Histidyl-Alanine

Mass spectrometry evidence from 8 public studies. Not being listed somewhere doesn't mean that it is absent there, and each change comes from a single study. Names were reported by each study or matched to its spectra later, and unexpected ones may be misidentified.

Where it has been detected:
- feces (Homo sapiens); 2 studies
- jejunum lumen (Homo sapiens); 1 study
- blood serum (Homo sapiens); 1 study
- intestinal lumen (Homo sapiens); 1 study
- stool (Homo sapiens); 1 study
- A549 cells (Homo sapiens); 1 study
- A549 cells (Homo sapiens with Rickettsia parkeri); 1 study
- liver (Mus musculus); 1 study
- cecal contents (Mus musculus); 1 study
- cecal contents (Mus musculus with Eggerthella lenta); 1 study
- large intestine contents (Mus musculus); 1 study
- large intestine contents (Mus musculus with Eggerthella lenta); 1 study
- small intestine contents (Mus musculus); 1 study
- small intestine contents (Mus musculus with Eggerthella lenta); 1 study

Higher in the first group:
- age 2 months vs birth, in feces of infants and young children: 1.8x (n=40)

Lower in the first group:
- intermittent fasting vs ad libitum feeding, in wild-type mice, in liver of adult mice: 2.4x (n=4)